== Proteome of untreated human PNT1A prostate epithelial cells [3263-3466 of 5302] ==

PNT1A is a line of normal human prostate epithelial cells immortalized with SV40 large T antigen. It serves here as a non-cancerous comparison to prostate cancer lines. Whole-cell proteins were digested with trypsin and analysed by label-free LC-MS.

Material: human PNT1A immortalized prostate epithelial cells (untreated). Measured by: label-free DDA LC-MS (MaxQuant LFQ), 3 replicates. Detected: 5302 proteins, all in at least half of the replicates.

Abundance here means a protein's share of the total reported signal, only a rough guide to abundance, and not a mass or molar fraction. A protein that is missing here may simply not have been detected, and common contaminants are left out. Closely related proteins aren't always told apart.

  MAP3K7 — 17 ppm
  PLEKHA2 — 17 ppm
  NLE1 — 17 ppm
  GLA — 17 ppm
  SLC4A1AP — 17 ppm
  ARL2BP — 17 ppm
  YTHDF1 — 17 ppm
  TOR1B — 17 ppm
  MRPS16 — 17 ppm
  UTP6 — 17 ppm
  SUDS3 — 17 ppm
  RELCH — 17 ppm
  PTP4A2 — 17 ppm
  GOLGA1 — 17 ppm
  TMEM65 — 17 ppm
  RB1 — 17 ppm
  GNPNAT1 — 17 ppm
  IMPDH1 — 17 ppm
  MRPL55 — 17 ppm
  THAP12 — 17 ppm
  CDK12 — 17 ppm
  KIF14 — 17 ppm
  PSMG3 — 17 ppm
  C2CD5 — 17 ppm
  RPP30 — 17 ppm
  PUM2 — 17 ppm
  SDHAF2 — 17 ppm
  NMT2 — 17 ppm
  GGA2 — 17 ppm
  UBAP2 — 17 ppm
  DOHH — 17 ppm
  EPB41L3 — 17 ppm
  VPS52 — 17 ppm
  EHMT2 — 17 ppm
  MYLK — 17 ppm
  MRPL18 — 17 ppm
  MRPS30 — 17 ppm
  PHF14 — 17 ppm
  NUDT9 — 17 ppm
  KAT7 — 17 ppm
  NMI — 17 ppm
  CDS2 — 17 ppm
  EIPR1 — 17 ppm
  TMA16 — 17 ppm
  FNDC3B — 17 ppm
  NLRX1 — 17 ppm
  MRC2 — 17 ppm
  TMT1A — 17 ppm
  KRI1 — 17 ppm
  ALDH1B1 — 17 ppm
  CCDC50 — 17 ppm
  APLP2 — 17 ppm
  GSK3A — 16 ppm
  NAA20 — 16 ppm
  RNF20 — 16 ppm
  AFG2A — 16 ppm
  MLH1 — 16 ppm
  EXOSC4 — 16 ppm
  PALS1 — 16 ppm
  POLE — 16 ppm
  C5orf22 — 16 ppm
  ACOT8 — 16 ppm
  IFIT5 — 16 ppm
  IRF2BP1 — 16 ppm
  TLE3 — 16 ppm
  WDR55 — 16 ppm
  EHMT1 — 16 ppm
  ARHGEF7 — 16 ppm
  MED14 — 16 ppm
  MCAT — 16 ppm
  RABGGTA — 16 ppm
  WAPL — 16 ppm
  MAN2A1 — 16 ppm
  FAM111B — 16 ppm
  MAPKAPK2 — 16 ppm
  ZFYVE16 — 16 ppm
  PALS2 — 16 ppm
  RRP7A — 16 ppm
  RIPK1 — 16 ppm
  UQCC2 — 16 ppm
  NCAPD3 — 16 ppm
  TMEM230 — 16 ppm
  DAGLB — 16 ppm
  NDUFA2 — 16 ppm
  NKRF — 16 ppm
  MSMO1 — 16 ppm
  ELMO2 — 16 ppm
  GCC1 — 16 ppm
  AMOTL2 — 16 ppm
  RAB27A — 16 ppm
  EXD2 — 16 ppm
  ARL8B — 16 ppm
  COG7 — 16 ppm
  FYTTD1 — 16 ppm
  LMF2 — 16 ppm
  DUSP12 — 16 ppm
  TXNDC9 — 16 ppm
  FARP1 — 16 ppm
  TBC1D17 — 16 ppm
  NUDCD2 — 16 ppm
  ARRB1 — 16 ppm
  CLPP — 16 ppm
  MAIP1 — 16 ppm
  MAPRE3 — 16 ppm
  MED22 — 16 ppm
  CD151 — 16 ppm
  CHRAC1 — 16 ppm
  C9orf78 — 16 ppm
  LMO7 — 16 ppm
  MRPS11 — 16 ppm
  ARAP3 — 16 ppm
  SPC24 — 16 ppm
  CLIP2 — 16 ppm
  CREG1 — 16 ppm
  RNGTT — 16 ppm
  CAMSAP2 — 16 ppm
  NMD3 — 16 ppm
  FASTKD2 — 15 ppm
  RPE — 15 ppm
  FUCA2 — 15 ppm
  D2HGDH — 15 ppm
  RABIF — 15 ppm
  SMYD3 — 15 ppm
  STAT6 — 15 ppm
  NDUFB1 — 15 ppm
  IRF2BPL — 15 ppm
  TCIRG1 — 15 ppm
  TNFRSF21 — 15 ppm
  MRPS28 — 15 ppm
  AAMP — 15 ppm
  WDR48 — 15 ppm
  USP24 — 15 ppm
  CASK — 15 ppm
  OGFOD1 — 15 ppm
  SNAPIN — 15 ppm
  ABI2 — 15 ppm
  VMP1 — 15 ppm
  EXOSC8 — 15 ppm
  ARID1A — 15 ppm
  ERCC6L — 15 ppm
  ARL6IP4 — 15 ppm
  TFB2M — 15 ppm
  ZNF318 — 15 ppm
  PARG — 15 ppm
  GOLPH3 — 15 ppm
  ERI3 — 15 ppm
  OSBPL11 — 15 ppm
  STAG1 — 15 ppm
  SBNO1 — 15 ppm
  RABEP1 — 15 ppm
  NEDD1 — 15 ppm
  C5orf24 — 15 ppm
  MTMR2 — 15 ppm
  STK10 — 15 ppm
  SLFN5 — 15 ppm
  ATM — 15 ppm
  ATPAF2 — 15 ppm
  DDX19A — 15 ppm
  MRPL10 — 15 ppm
  ARHGDIB — 15 ppm
  PACSIN3 — 15 ppm
  ACTR1B — 15 ppm
  RPUSD2 — 15 ppm
  CCDC43 — 15 ppm
  TIMM9 — 15 ppm
  ZNF622 — 15 ppm
  TOMM5 — 15 ppm
  CDCP1 — 15 ppm
  ZNF428 — 15 ppm
  GNAI3 — 15 ppm
  MSMP — 15 ppm
  NCAPH2 — 15 ppm
  LMTK2 — 15 ppm
  CSNK1D — 15 ppm
  RXRB/RXRG — 15 ppm
  POLR3C — 15 ppm
  BCAR1 — 15 ppm
  PATJ — 15 ppm
  ACYP1 — 15 ppm
  CORO7 — 15 ppm
  GCAT — 15 ppm
  PPP3R1 — 15 ppm
  NT5C — 15 ppm
  PTPN2 — 14 ppm
  FADS2 — 14 ppm
  IKBKG — 14 ppm
  RHOT1 — 14 ppm
  RBMS2 — 14 ppm
  DDX49 — 14 ppm
  RNASEH2C — 14 ppm
  COIL — 14 ppm
  CLN6 — 14 ppm
  UTP25 — 14 ppm
  PRIM1 — 14 ppm
  GSTT1 — 14 ppm
  CSNK1G3/CSNK1G2 — 14 ppm
  C1QL4 — 14 ppm
  DOCK5 — 14 ppm
  PIK3C2A — 14 ppm
  CPVL — 14 ppm
  MRPS12 — 14 ppm
  CEP97 — 14 ppm
  VAC14 — 14 ppm
  PRKAB1 — 14 ppm